# Veneno – Veneno in Drosophila melanogaster

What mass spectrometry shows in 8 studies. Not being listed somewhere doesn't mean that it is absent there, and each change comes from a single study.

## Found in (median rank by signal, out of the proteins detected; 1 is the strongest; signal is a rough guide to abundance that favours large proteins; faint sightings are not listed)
- S2 cells (Drosophila melanogaster with Cricket paralysis virus) [rank 920 of 1400 (1 study)]
- S2 cells [rank 920 of 1400 (1 study)]
- embryo [rank 1000 of 1600 (1 study)]
- larva [rank 2300 of 5000 (1 study)]
- testis [rank 2500 of 5700 (1 study)]
- S2R+ cells [rank 2600 of 4200 (1 study)]
- prepupa [rank 3400 of 6900 (1 study)]
- head [rank 3300 of 5300 (1 study)]

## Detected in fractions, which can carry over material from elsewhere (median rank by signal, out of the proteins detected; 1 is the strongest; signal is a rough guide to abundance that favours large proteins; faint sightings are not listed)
- S2 cells, lipid droplets [rank 540 of 4100 (1 study)]
- embryo, nucleus [rank 990 of 3600 (1 study)]